== SHOC2 – Leucine-rich repeat protein SHOC-2 in Bos taurus [A6QLV3] ==

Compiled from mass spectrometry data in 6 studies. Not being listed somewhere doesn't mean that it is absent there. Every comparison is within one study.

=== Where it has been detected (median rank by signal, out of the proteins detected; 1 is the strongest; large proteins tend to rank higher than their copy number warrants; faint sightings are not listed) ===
  8-12 cell embryo	no. 120 of 1600 (1 study)
  4-6 cell embryo	no. 130 of 1600 (1 study)
  embryo	no. 190 of 1700 (1 study)
  oocytes	no. 250 of 840 (1 study)
  blastocyst	no. 510 of 2200 (2 studies, 300 to 730)
  myoblasts	no. 1800 of 4800 (1 study)
  arcuate nucleus	no. 2800 of 4300 (1 study)